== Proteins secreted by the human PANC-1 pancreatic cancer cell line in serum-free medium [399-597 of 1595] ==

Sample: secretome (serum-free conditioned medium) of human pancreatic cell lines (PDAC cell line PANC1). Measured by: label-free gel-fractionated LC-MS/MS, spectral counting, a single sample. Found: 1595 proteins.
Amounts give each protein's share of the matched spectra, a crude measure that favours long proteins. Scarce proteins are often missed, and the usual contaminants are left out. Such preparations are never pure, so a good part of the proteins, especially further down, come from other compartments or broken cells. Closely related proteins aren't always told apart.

rank,symbol,protein,amount (%),annotated_in
399,OLA1,Obg-like ATPase 1,0.05,cytoplasm and nucleus
400,EIF2S3/EIF2S3B,Eukaryotic translation initiation factor 2 subunit 3,0.05,cytoplasm and cytosol
401,PPA1,Inorganic pyrophosphatase,0.05,cytoplasm
402,CD81,CD81 antigen,0.05,cell membrane and basolateral cell membrane
403,PCBP1/PCBP4,Poly(rC)-binding protein 1,0.05,nucleus and cytoplasm
404,S100A6,Protein S100-A6,0.05,nucleus and cytoplasm
405,GNAI2/GNAT1/GNAT2/…,Guanine nucleotide-binding protein G(i) subunit alpha-2,0.05,cytoplasm and cytoskeleton
406,PABPC1/PABPC3/PABPC1L/…,Polyadenylate-binding protein 1,0.05,cytoplasm and stress granule
407,PSME1,Proteasome activator complex subunit 1,0.05,
408,LDLR,Low-density lipoprotein receptor,0.05,cell membrane and membrane
409,LSR,Lipolysis-stimulated lipoprotein receptor,0.05,cell membrane and cell junction
410,ACTR2,Actin-related protein 2,0.05,cytoplasm and cytoskeleton
411,RPSA,Small ribosomal subunit protein uS2,0.05,cell membrane and cytoplasm
412,SFPQ,"Splicing factor, proline- and glutamine-rich",0.05,nucleus and cytoplasm
413,SYNCRIP,Heterogeneous nuclear ribonucleoprotein Q,0.05,cytoplasm and microsome
414,OTUB1,Ubiquitin thioesterase OTUB1,0.05,cytoplasm
415,CDCP1,CUB domain-containing protein 1,0.05,cell membrane and secreted
416,S100A10,Protein S100-A10,0.05,
417,GALNT10/GALNTL6,Polypeptide N-acetylgalactosaminyltransferase 10,0.05,Golgi
418,NUCB2,Nucleobindin-2,0.05,Golgi and membrane
419,HNRNPC/HNRNPCL4/HNRNPCL1/…,Heterogeneous nuclear ribonucleoproteins C1/C2,0.047,nucleus
420,FKBP1A,Peptidyl-prolyl cis-trans isomerase FKBP1A,0.047,cytoplasm and cytosol
421,DDAH1,"N(G),N(G)-dimethylarginine dimethylaminohydrolase 1",0.047,
422,APEX1,DNA repair nuclease/redox regulator APEX1,0.047,nucleus and nucleolus
423,RHOG,Rho-related GTP-binding protein RhoG,0.047,cell membrane
424,HSPD1,"60 kDa heat shock protein, mitochondrial",0.047,mitochondrion
425,UBE2N,Ubiquitin-conjugating enzyme E2 N,0.047,nucleus and cytoplasm
426,YBX1/YBX2,Y-box-binding protein 1,0.047,cytoplasm and nucleus
427,TXNDC5,Thioredoxin domain-containing protein 5,0.047,endoplasmic reticulum
428,WARS1,"Tryptophan--tRNA ligase, cytoplasmic",0.047,cytoplasm
429,PRKDC,DNA-dependent protein kinase catalytic subunit,0.047,nucleus and nucleolus
430,ECPAS,Proteasome adapter and scaffold protein ECM29,0.047,endoplasmic reticulum and endosome
431,GCN1,Stalled ribosome sensor GCN1,0.047,cytoplasm
432,ANP32A/ANP32D,Acidic leucine-rich nuclear phosphoprotein 32 family member A,0.047,nucleus and cytoplasm
433,GNPDA1,Glucosamine-6-phosphate deaminase 1,0.047,cytoplasm
434,VASN,Vasorin,0.047,membrane and secreted
435,NPC2,NPC intracellular cholesterol transporter 2,0.047,secreted and endoplasmic reticulum
436,HAPLN3/HAPLN4,Hyaluronan and proteoglycan link protein 3,0.045,secreted and extracellular space
437,RPL12,Large ribosomal subunit protein uL11,0.045,cytoplasm
438,LGMN,Legumain,0.045,lysosome
439,SERPINB1,Leukocyte elastase inhibitor,0.045,secreted and cytoplasm
440,IGFBP4,Insulin-like growth factor-binding protein 4,0.045,secreted
441,EIF4G1/C7orf57,Eukaryotic translation initiation factor 4 gamma 1,0.045,cytoplasm and nucleus
442,CTNND1,Catenin delta-1,0.045,cell junction and adherens junction
443,SERPINF1,Pigment epithelium-derived factor,0.045,secreted and melanosome
444,SNRNP200,U5 small nuclear ribonucleoprotein 200 kDa helicase,0.045,nucleus
445,FKBP4,Peptidyl-prolyl cis-trans isomerase FKBP4,0.045,cytoplasm and cytosol
446,PAICS,Bifunctional phosphoribosylaminoimidazole carboxylase/phosphoribosylaminoimidazole succinocarboxamide synthetase,0.045,
447,BGN,Biglycan,0.045,secreted and extracellular space
448,RAP1B/RAP1BL,Ras-related protein Rap-1b,0.045,cell membrane and cytoplasm
449,NECTIN2,Nectin-2,0.045,cell membrane
450,MXRA8,Matrix remodeling-associated protein 8,0.045,cell membrane and cell junction
451,CSE1L,Exportin-2,0.045,cytoplasm and nucleus
452,SSB,Lupus La protein,0.045,nucleus
453,PTMA,Prothymosin alpha,0.045,nucleus
454,GLA,Alpha-galactosidase A,0.045,lysosome
455,LGALS3,Galectin-3,0.045,cytoplasm and nucleus
456,PSMB7,Proteasome subunit beta type-7,0.045,cytoplasm and nucleus
457,CTSZ,Cathepsin Z,0.045,lysosome
458,NIBAN2,Protein Niban 2,0.045,cytoplasm and cytosol
459,ITGBL1,Integrin beta-like protein 1,0.045,secreted
460,RPLP0/RPLP0P6,Large ribosomal subunit protein uL10,0.042,nucleus and cytoplasm
461,SND1,Staphylococcal nuclease domain-containing protein 1,0.042,cytoplasm and nucleus
462,MEGF8,Multiple epidermal growth factor-like domains protein 8,0.042,membrane
463,EEF1B2,Elongation factor 1-beta,0.042,
464,NES,Nestin,0.042,
465,PRDX5,"Peroxiredoxin-5, mitochondrial",0.042,mitochondrion and cytoplasm
466,FLNC,Filamin-C,0.042,cytoplasm and membrane
467,PSMD2,26S proteasome non-ATPase regulatory subunit 2,0.042,
468,PSMB8,Proteasome subunit beta type-8,0.042,cytoplasm and nucleus
469,INHBB,Inhibin beta B chain,0.042,secreted
470,NAP1L4,Nucleosome assembly protein 1-like 4,0.042,nucleus and cytoplasm
471,CAT,Catalase,0.042,peroxisome
472,MYL12A/MYL12B,Myosin regulatory light chain 12A,0.042,
473,STOM,Stomatin,0.042,cell membrane and cytoplasm
474,SEPTIN2,Septin-2,0.042,cytoplasm and cytoskeleton
475,MYO1B,Unconventional myosin-Ib,0.042,
476,MAPRE1,Microtubule-associated protein RP/EB family member 1,0.042,cytoplasm and cytoskeleton
477,AKR1B1,Aldo-keto reductase family 1 member B1,0.042,cytoplasm
478,DSTN,Destrin,0.042,
479,DNAJB11,DnaJ homolog subfamily B member 11,0.042,endoplasmic reticulum
480,LACTB2,Endoribonuclease LACTB2,0.042,mitochondrion
481,CHIA,Acidic mammalian chitinase,0.042,secreted and cytoplasm
482,RPL5,Large ribosomal subunit protein uL18,0.042,cytoplasm and nucleus
483,PVR,Poliovirus receptor,0.042,cell membrane and secreted
484,ARPC3,Actin-related protein 2/3 complex subunit 3,0.042,cytoplasm and cytoskeleton
485,AGA,N(4)-(beta-N-acetylglucosaminyl)-L-asparaginase,0.042,lysosome
486,RACK1,Small ribosomal subunit protein RACK1,0.042,cell membrane and cytoplasm
487,CMPK1,UMP-CMP kinase,0.042,nucleus and cytoplasm
488,DHX9,ATP-dependent RNA helicase A,0.042,nucleus and nucleoplasm
489,TNPO1,Transportin-1,0.042,cytoplasm and nucleus
490,SFRP1,Secreted frizzled-related protein 1,0.042,secreted
491,PSME2,Proteasome activator complex subunit 2,0.042,
492,LRP5/LRP5L,Low-density lipoprotein receptor-related protein 5,0.042,membrane and endoplasmic reticulum
493,TPT1/TPT1P8,Translationally-controlled tumor protein,0.042,cytoplasm
494,RAB11B/RAB11A,Ras-related protein Rab-11B,0.042,recycling endosome membrane and cytoplasmic vesicle
495,CPA4,Carboxypeptidase A4,0.04,secreted
496,DDT/DDTL,D-dopachrome decarboxylase,0.04,cytoplasm
497,SPOCK1/SPOCK3,Testican-1,0.04,secreted and extracellular space
498,HDGF,Hepatoma-derived growth factor,0.04,nucleus and cytoplasm
499,RAB2A,Ras-related protein Rab-2A,0.04,endoplasmic reticulum and melanosome
500,CKB/CKM,Creatine kinase B-type,0.04,cytoplasm and cytosol
501,NUDC,Nuclear migration protein nudC,0.04,cytoplasm and cytoskeleton
502,SMS,Spermine synthase,0.04,
503,ME1,NADP-dependent malic enzyme,0.04,cytoplasm
504,RPLP2/RPLP1,Large ribosomal subunit protein P2,0.04,
505,CRIP2,Cysteine-rich protein 2,0.04,
506,PTBP1,Polypyrimidine tract-binding protein 1,0.04,nucleus
507,RAB1A,Ras-related protein Rab-1A,0.04,Golgi and endoplasmic reticulum
508,CANT1,Soluble calcium-activated nucleotidase 1,0.04,endoplasmic reticulum and Golgi
509,EFNA1,Ephrin-A1,0.04,cell membrane and secreted
510,MYL6,Myosin light polypeptide 6,0.04,
511,AFDN,Afadin,0.04,cell junction and adherens junction
512,CAPNS1,Calpain small subunit 1,0.04,cytoplasm and cell membrane
513,DDAH2,Putative hydrolase DDAH2,0.04,cytoplasm and mitochondrion
514,MAT2A,S-adenosylmethionine synthase isoform type-2,0.04,
515,MXRA5,Matrix-remodeling-associated protein 5,0.04,secreted
516,PPP2R1A,Serine/threonine-protein phosphatase 2A 65 kDa regulatory subunit A alpha isoform,0.04,cytoplasm and nucleus
517,USO1/GNAO1/DENND4C,General vesicular transport factor p115,0.04,cytoplasm and cytosol
518,MVP,Major vault protein,0.04,cytoplasm and nucleus
519,ARPC2,Actin-related protein 2/3 complex subunit 2,0.04,cytoplasm and cytoskeleton
520,LMAN2,Vesicular integral-membrane protein VIP36,0.037,endoplasmic reticulum and Golgi
521,GAA,Lysosomal alpha-glucosidase,0.037,lysosome
522,RAB6A/RAB6C,Ras-related protein Rab-6A,0.037,Golgi and cytoplasmic vesicle
523,SLC1A5,Neutral amino acid transporter B(0),0.037,cell membrane and melanosome
524,NASP,Nuclear autoantigenic sperm protein,0.037,cytoplasm and nucleus
525,HLA-C,"HLA class I histocompatibility antigen, C alpha chain",0.037,cell membrane and endoplasmic reticulum
526,SCRN1,Secernin-1,0.037,cytoplasm
527,COL11A1,Collagen alpha-1(XI) chain,0.037,secreted and extracellular space
528,AMY2A,Pancreatic alpha-amylase,0.037,secreted and extracellular space
529,TXN,Thioredoxin,0.037,nucleus and cytoplasm
530,IMPA1,Inositol monophosphatase 1,0.037,cytoplasm
531,IGLL5/IGLC1,Immunoglobulin lambda-1 light chain,0.037,secreted and cell membrane
532,CPD,Carboxypeptidase D,0.037,cell membrane
533,CRIP1,Cysteine-rich protein 1,0.037,
534,NOTCH2/NOTCH2NLA,Neurogenic locus notch homolog protein 2,0.037,cell membrane and nucleus
535,LASP1,LIM and SH3 domain protein 1,0.037,cytoplasm and cell cortex
536,HLA-B,"HLA class I histocompatibility antigen, B alpha chain",0.037,cell membrane and endoplasmic reticulum
537,YKT6,Synaptobrevin homolog YKT6,0.037,cytoplasm and cytosol
538,MYO18A,Unconventional myosin-XVIIIa,0.037,Golgi and cytoplasm
539,PDE5A,"cGMP-specific 3',5'-cyclic phosphodiesterase",0.037,
540,GALNS,N-acetylgalactosamine-6-sulfatase,0.037,lysosome
541,PITHD1,PITH domain-containing protein 1,0.037,cytoplasm
542,PGLS,6-phosphogluconolactonase,0.037,cytoplasm
543,TFPI,Tissue factor pathway inhibitor,0.037,secreted and microsome membrane
544,EIF3C,Eukaryotic translation initiation factor 3 subunit C,0.037,cytoplasm
545,ABCC3,ATP-binding cassette sub-family C member 3,0.037,basolateral cell membrane and basal cell membrane
546,BLVRA,Biliverdin reductase A,0.037,cytoplasm and cytosol
547,ITGA6,Integrin alpha-6,0.037,cell membrane
548,UBE2I,SUMO-conjugating enzyme UBC9,0.037,nucleus and cytoplasm
549,SEPTIN11,Septin-11,0.037,cytoplasm and cytoskeleton
550,SKP1,S-phase kinase-associated protein 1,0.037,
551,SERBP1,SERPINE1 mRNA-binding protein 1,0.037,cytoplasm and nucleus
552,EFHD2/EFHD1,EF-hand domain-containing protein D2,0.037,membrane raft
553,HARS1/HARS2,"Histidine--tRNA ligase, cytoplasmic",0.037,cytoplasm
554,FKBP3,Peptidyl-prolyl cis-trans isomerase FKBP3,0.037,nucleus
555,PFDN2,Prefoldin subunit 2,0.034,nucleus and cytoplasm
556,DBI,Acyl-CoA-binding protein,0.034,endoplasmic reticulum and Golgi
557,GRB2,Growth factor receptor-bound protein 2,0.034,nucleus and cytoplasm
558,TWF2/TLR9,Twinfilin-2,0.034,cytoplasm and cytoskeleton
559,PEPD,Xaa-Pro dipeptidase,0.034,
560,CORO1B,Coronin-1B,0.034,cytoplasm and cytoskeleton
561,ANXA7,Annexin A7,0.034,
562,INS/INS-IGF2,Insulin,0.034,secreted
563,F11R,Junctional adhesion molecule A,0.034,cell junction and tight junction
564,SUMF2,Inactive C-alpha-formylglycine-generating enzyme 2,0.034,endoplasmic reticulum
565,SRGN,Serglycin,0.034,cytoplasmic granule and cytolytic granule
566,RNASE4,Ribonuclease 4,0.034,secreted
567,PRDX4,Peroxiredoxin-4,0.034,cytoplasm and endoplasmic reticulum
568,ARCN1,Coatomer subunit delta,0.034,cytoplasm and Golgi
569,B4GAT1,"Beta-1,4-glucuronyltransferase 1",0.034,Golgi
570,CSRP1,Cysteine and glycine-rich protein 1,0.034,nucleus
571,TBCB,Tubulin-folding cofactor B,0.034,cytoplasm and cytoskeleton
572,USP14,Ubiquitin carboxyl-terminal hydrolase 14,0.034,cytoplasm and cell membrane
573,TGOLN2,Trans-Golgi network integral membrane protein 2,0.034,cell membrane and Golgi
574,GNAS/GNAL,Guanine nucleotide-binding protein G(s) subunit alpha isoforms short,0.034,cell membrane
575,GART,Trifunctional purine biosynthetic protein adenosine-3,0.034,
576,CYFIP1,Cytoplasmic FMR1-interacting protein 1,0.034,cytoplasm and perinuclear region
577,RUVBL2,RuvB-like 2,0.034,nucleus and nucleoplasm
578,HSPE1,"10 kDa heat shock protein, mitochondrial",0.034,mitochondrion
579,HNRNPF,Heterogeneous nuclear ribonucleoprotein F,0.034,nucleus and nucleoplasm
580,IARS1,"Isoleucine--tRNA ligase, cytoplasmic",0.034,cytoplasm and cytosol
581,RBMX/RBMXL2/RBMXL3,"RNA-binding motif protein, X chromosome",0.034,nucleus
582,SERPINB2,Plasminogen activator inhibitor 2,0.034,cytoplasm and secreted
583,CYB5R2,NADH-cytochrome b5 reductase 2,0.034,
584,TRIM28,Transcription intermediary factor 1-beta,0.034,nucleus
585,XPO1,Exportin-1,0.034,cytoplasm and nucleus
586,SEMA3F,Semaphorin-3F,0.034,secreted
587,CRISPLD2,Cysteine-rich secretory protein LCCL domain-containing 2,0.034,secreted
588,ABHD14B,Putative protein-lysine deacylase ABHD14B,0.034,cytoplasm and nucleus
589,ACTR1A,Alpha-centractin,0.034,cytoplasm and cytoskeleton
590,ADAM9,Disintegrin and metalloproteinase domain-containing protein 9,0.034,cell membrane and secreted
591,CES1/CES1P1,Liver carboxylesterase 1,0.034,endoplasmic reticulum and cytoplasm
592,COPA,Coatomer subunit alpha,0.034,cytoplasm and Golgi
593,FUCA2,Plasma alpha-L-fucosidase,0.034,secreted
594,PRNP,Major prion protein,0.034,cell membrane and Golgi
595,NAP1L1,Nucleosome assembly protein 1-like 1,0.034,nucleus and melanosome
596,SPINT2,Kunitz-type protease inhibitor 2,0.034,cell membrane and cytoplasm
597,PTGES3,Prostaglandin E synthase 3,0.032,cytoplasm